== N(6)-adenosine-methyltransferase non-catalytic subunit METTL14 (METTL14) in Homo sapiens [Q9HCE5] (entries 1 to 185 of 370) ==

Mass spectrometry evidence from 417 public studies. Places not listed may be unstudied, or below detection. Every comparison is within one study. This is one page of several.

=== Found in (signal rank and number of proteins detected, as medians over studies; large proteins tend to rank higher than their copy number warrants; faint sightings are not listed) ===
skin tumor; no. 1400 of 6500 (1 study)
T-ALL cells; no. 1600 of 7500 (1 study)
embryoid bodies; no. 1600 of 7200 (1 study)
DAOY cells; no. 1700 of 7000 (1 study)
prostate cancer organoids; no. 1900 of 7100 (1 study)
skeletal muscle; no. 1600 of 5100 (1 study)
Kasumi-1 cells; no. 1600 of 4200 (1 study)
iPSC-derived neuronal cells; no. 2200 of 7600 (1 study)
melanoma cells; no. 2200 of 7400 (1 study)
anterior lens capsule; no. 1900 of 5500 (1 study)
foreskin fibroblasts; no. 2200 of 7200 (1 study)
bone marrow plasma cells; no. 2100 of 5900 (1 study)
Ishikawa cells; no. 2300 of 6800 (1 study)
iPSC-derived neural cells; no. 2600 of 8300 (1 study)
mammary epithelial and breast cancer cell lines; no. 1900 of 4300 (1 study)
Huh7 cells (Homo sapiens with Severe acute respiratory syndrome coronavirus 2); no. 2500 of 7600 (1 study)
RC-K8 cells; no. 2600 of 7800 (1 study)
lymphoma cell lines; no. 2800 of 9100 (1 study)
AML cells; no. 2300 of 5700 (2 studies, 2100 to 2400)
VCaP cells; no. 2400 of 6300 (2 studies, 1900 to 2900)
293T cells (Homo sapiens with Severe acute respiratory syndrome coronavirus 2); no. 2700 of 7600 (1 study)
neural stem cells; no. 2800 of 8400 (2 studies, 2400 to 3200)
cervical squamous cell carcinoma cells; no. 2500 of 6300 (1 study)
293T cells; no. 2700 of 7600 (1 study)
Caco-2 cells; no. 2700 of 7100 (2 studies, 1900 to 3400)
iPSC-derived neurons; no. 2600 of 6900 (5 studies, 1400 to 3400)
HLE-B3 cells; no. 2200 of 4600 (1 study)
NALM-6 cells; no. 2900 of 8100 (1 study)
RKO cells; no. 2700 of 7000 (5 studies, 1700 to 5000)
differentiated neural progenitor cells; no. 2500 of 5900 (1 study)
ARPE-19 cells; no. 3000 of 8300 (1 study)
HL-60 cells; no. 2500 of 5600 (2 studies, 2100 to 2900)
cardiac organoids; no. 2700 of 6600 (1 study)
Merkel cell carcinoma xenograft tumor (Homo sapiens with Mus musculus); no. 3500 of 11000 (1 study)
choroid plexus organoids; no. 2700 of 6300 (1 study)
1BR3-hTERT cells; no. 2900 of 7400 (1 study)
MCF7 and T47D cells; no. 2900 of 7400 (1 study)
Hs 578T cells; no. 2500 of 5500 (1 study)
LX-2 cells; no. 2900 of 7300 (2 studies, 1400 to 4500)
Huh7 cells (Homo sapiens with SARS coronavirus); no. 2800 of 6500 (1 study)
mobilized peripheral blood CD34+ cells; no. 3200 of 8300 (1 study)
peripheral blood mononuclear cells; no. 2700 of 6100 (4 studies, 2400 to 3300)
peripheral blood leukocytes; no. 2300 of 4100 (1 study)
CD34+ hematopoietic stem/progenitor cells; no. 3000 of 7000 (1 study)
glioma stem cells; no. 3300 of 8500 (2 studies, 2300 to 4300)
HT-1080 cells; no. 3300 of 8500 (2 studies, 2400 to 4200)
A549-hACE2 cells (Homo sapiens with Severe acute respiratory syndrome coronavirus 2); no. 3000 of 6700 (1 study)
SUM159PT cells; no. 2900 of 6400 (2 studies, 2500 to 3300)
neurons; no. 2800 of 5800 (1 study)
HFFF-TERT fibroblasts; no. 3000 of 6900 (2 studies, 2700 to 3300)
cerebral organoids; no. 3100 of 7200 (4 studies, 2200 to 4400)
AMO-1 cells; no. 2700 of 5300 (1 study)
A549-hACE2 cells; no. 3000 of 6700 (1 study)
LM2 cells; no. 3200 of 7400 (1 study)
HFFF-TERT fibroblasts (Homo sapiens with Vaccinia virus); no. 3100 of 6900 (2 studies, 2800 to 3300)
fibroblasts (Homo sapiens with Murine respirovirus); no. 3200 of 7300 (1 study)
MOLT-4 cells; no. 2800 of 5600 (2 studies, 2500 to 3000)
chronic lymphocytic leukemia cells; no. 2300 of 3800 (3 studies, 2000 to 2500)
MDA-MB-231 cells; no. 3000 of 6600 (11 studies, middle half 2900 to 3900)
luminal progenitor cells; no. 2900 of 5800 (1 study)
leukemic stem/progenitor cells; no. 3300 of 7800 (1 study)
astrocytes (Homo sapiens with Human immunodeficiency virus 1 with Severe acute respiratory syndrome coronavirus 2); no. 2800 of 5600 (1 study)
SK-MEL-147 cells; no. 3400 of 8000 (1 study)
THP-1 cells; no. 3000 of 6100 (8 studies, middle half 2700 to 3300)
SEM cells; no. 3400 of 8100 (1 study)
H460 cells; no. 3100 of 6500 (1 study)
iPSC-derived cardiomyocytes; no. 3600 of 8600 (2 studies, 2200 to 4900)
medulloblastoma; no. 3400 of 7700 (2 studies, 2900 to 3900)
prostate cancer cells; no. 3500 of 8400 (2 studies, 2700 to 4300)
A549-ACE2 cells (Homo sapiens with Severe acute respiratory syndrome coronavirus 2); no. 3000 of 6000 (2 studies, 2400 to 3600)
mesenchymal stem cells; no. 3200 of 6900 (2 studies, 2900 to 3500)
NCI-H929 cells; no. 3600 of 8500 (1 study)
22Rv1 cells; no. 3200 of 6700 (3 studies, 2200 to 4300)
Huh7 cells; no. 3400 of 7600 (7 studies, 2600 to 5000)
NBL-S cells; no. 2400 of 3900 (1 study)
pancreatic neuroendocrine neoplasm; no. 3300 of 7000 (1 study)
LS1034 cells; no. 3500 of 7900 (1 study)
hTERT RPE-1 cells; no. 3500 of 7800 (2 studies, 2300 to 4700)
embryonic stem cells; no. 3600 of 8100 (4 studies, 2700 to 4800)
kidney; no. 2700 of 4500 (1 study)
fibroblasts (Homo sapiens with human cytomegalovirus); no. 3200 of 6600 (1 study)
NLF cells; no. 2400 of 3600 (1 study)
MDA-MB-231-LM2 cells; no. 3000 of 5600 (1 study)
U937 cells; no. 3200 of 6400 (3 studies, 1800 to 3700)
HMC3 cells; no. 3700 of 8200 (1 study)
astrocytes (Homo sapiens with Severe acute respiratory syndrome coronavirus 2); no. 3000 of 5600 (1 study)
BLM cells; no. 3600 of 7700 (1 study)
KM12C cells; no. 3300 of 6800 (1 study)
JJN-3 cells; no. 3700 of 8400 (1 study)
cultured breast cell line; no. 3400 of 6900 (1 study)
JeKo-1 cells; no. 3000 of 5500 (1 study)
stem cell-derived cerebral organoids; no. 3000 of 5600 (1 study)
SH-SY5Y cells; no. 3500 of 7500 (9 studies, middle half 3100 to 4700)
A549-ACE2 cells; no. 3200 of 6000 (2 studies, 2600 to 3700)
MFM223 and MDA-MB-231 cells; no. 3400 of 6900 (1 study)
Jurkat cells; no. 3500 of 7500 (9 studies, middle half 3300 to 4200)
colon cancer cells; no. 3200 of 6100 (1 study)
PANC-1 cells; no. 3800 of 8500 (2 studies, 3600 to 4000)
KYSE-270 cells; no. 3700 of 8300 (1 study)
Huh7 cells (Homo sapiens with MERS coronavirus); no. 3400 of 6900 (1 study)
EBC-1 cells; no. 3500 of 7100 (1 study)
double-positive cells; no. 3200 of 5800 (1 study)
U1 cells (Homo sapiens with Human immunodeficiency virus 1); no. 3300 of 6400 (1 study)
PSN1 cells; no. 3900 of 8900 (1 study)
KM12SM cells; no. 3400 of 6700 (1 study)
DLD-1 cells; no. 4000 of 8900 (3 studies, 2900 to 5100)
SK-BR-3 cells; no. 3100 of 5600 (1 study)
pleura; no. 3100 of 5500 (1 study)
HEK293T cells; no. 3600 of 7200 (19 studies, middle half 2900 to 4400)
induced pluripotent stem cells; no. 3700 of 7800 (11 studies, middle half 3500 to 4600)
trophectoderm-like cells; no. 3900 of 8600 (1 study)
HFFF-TERT fibroblasts (Homo sapiens with Human betaherpesvirus 5); no. 3700 of 7800 (1 study)
astrocytes; no. 3100 of 5600 (1 study)
1321N1 cells; no. 4400 of 11000 (1 study)
MCF-7 cells; no. 3700 of 7600 (12 studies, middle half 3200 to 4000)
colorectal tumor; no. 4200 of 10000 (1 study)
colon organoids; no. 3600 of 7500 (1 study)
SK-N-BE(2) cells; no. 3500 of 6800 (2 studies, 3200 to 3800)
TIG-3 cells; no. 3500 of 6700 (1 study)
OCI-AML3 cells; no. 3100 of 5200 (2 studies, 2200 to 4000)
Caco-2 cells (Homo sapiens with Severe acute respiratory syndrome coronavirus 2); no. 3400 of 6100 (2 studies, 3300 to 3400)
medulloblastoma tumor; no. 3900 of 8300 (1 study)
HCT116 cells; no. 3500 of 6500 (20 studies, middle half 3000 to 3700)
MD55A3 cells; no. 3800 of 7700 (1 study)
MEL202 R625G-DEG cells; no. 3800 of 7900 (1 study)
Calu-3 cells; no. 3700 of 7400 (1 study)
BT-20 cells; no. 3900 of 8100 (1 study)
U2OS cells; no. 3700 of 7500 (6 studies, 2300 to 5800)
A375 cells; no. 3700 of 7400 (6 studies, 2900 to 4600)
urothelial cells; no. 3800 of 7500 (1 study)
lung adenocarcinoma cells; no. 3700 of 7100 (2 studies, 2300 to 5000)
neutrophils; no. 3100 of 5000 (1 study)
K562 cells; no. 3600 of 6900 (16 studies, middle half 2900 to 4200)
naive T cells; no. 3200 of 5400 (1 study)
A549 cells; no. 3800 of 7400 (13 studies, middle half 3400 to 4100)
articular chondrocytes; no. 3700 of 7200 (1 study)
pancreas; no. 3500 of 6200 (1 study)
TT cells; no. 4000 of 8100 (1 study)
dentate gyrus; no. 3100 of 4900 (1 study)
SNU-C5 cells; no. 3900 of 8000 (1 study)
SNU-C5 cells (Homo sapiens with Escherichia coli); no. 4200 of 9100 (1 study)
neural progenitor cells; no. 3800 of 7300 (3 studies, 2800 to 4100)
THP-1 macrophages; no. 3500 of 6300 (2 studies, 3200 to 3900)
induced hepatocytes; no. 3400 of 5900 (1 study)
NT2-D1 cells; no. 3100 of 5000 (1 study)
H441 cells; no. 3900 of 7700 (2 studies, 3100 to 4700)
BT-474 cells; no. 3400 of 5800 (4 studies, 1300 to 4800)
intermediate monocytes; no. 2900 of 4100 (1 study)
LNCaP AI cells; no. 3700 of 6700 (1 study)
OVCAR-8 cells; no. 3500 of 6000 (1 study)
CD4+CCR6+ T cells; no. 3200 of 5000 (1 study)
Ramos cells; no. 3700 of 6700 (2 studies, 3400 to 4000)
LS174T cells; no. 3500 of 6000 (1 study)
exocrine pancreas; no. 3400 of 5800 (2 studies, 2700 to 4100)
urothelial cells (Homo sapiens with BK polyomavirus); no. 3900 of 7500 (1 study)
HepG2 cells; no. 3800 of 7200 (15 studies, middle half 2900 to 4600)
peripheral blood leukemia cells; no. 3400 of 5800 (1 study)
HFFF-TERT fibroblasts (Homo sapiens with human cytomegalovirus); no. 3400 of 5800 (1 study)
LS180 cells; no. 4700 of 11000 (1 study)
tumor; no. 3600 of 6200 (1 study)
ME-1 cells; no. 3500 of 5800 (1 study)
SU.86.86 cells; no. 4100 of 7900 (1 study)
HUVEC; no. 4200 of 8500 (3 studies, 2900 to 5300)
THP-1 macrophages (Homo sapiens with Vaccinia virus); no. 3900 of 7200 (1 study)
retinal pigment epithelium; no. 3900 of 7100 (1 study)
colorectal cancer organoids; no. 3700 of 6300 (2 studies, 3200 to 4100)
lung tumor; no. 3700 of 6600 (2 studies, 3500 to 4000)
placenta barrier model; no. 3900 of 7000 (1 study)
OCI-AML2 cells; no. 3400 of 5200 (2 studies, 2800 to 4000)
T cells; no. 3400 of 5400 (1 study)
ovarian clear cell carcinoma cells; no. 3600 of 6100 (1 study)
SW1990 cells; no. 3900 of 7000 (1 study)
SK-MEL-2 cells; no. 3800 of 6600 (1 study)
memory T cells; no. 3500 of 5500 (1 study)
lung; no. 4400 of 8800 (3 studies, 3100 to 4900)
HCT-15 cells; no. 3400 of 5400 (1 study)
HaCaT cells (Homo sapiens with Human alphaherpesvirus 1); no. 3600 of 5800 (1 study)
iPSC-derived dopaminergic neurons; no. 4400 of 8800 (1 study)
NCI-H1568 cells; no. 4000 of 7200 (1 study)
BT-549 cells; no. 3900 of 7000 (3 studies, 1900 to 4100)
NCI-H2030 cells; no. 4200 of 7900 (1 study)
fibroblasts; no. 4100 of 7500 (2 studies, 3100 to 5100)
A549 cells (Homo sapiens with Simian adenovirus Y25 with Severe acute respiratory syndrome coronavirus 2); no. 3800 of 6400 (1 study)
A673 cells; no. 3800 of 6300 (1 study)
NCI-H1975 cells; no. 4300 of 7900 (1 study)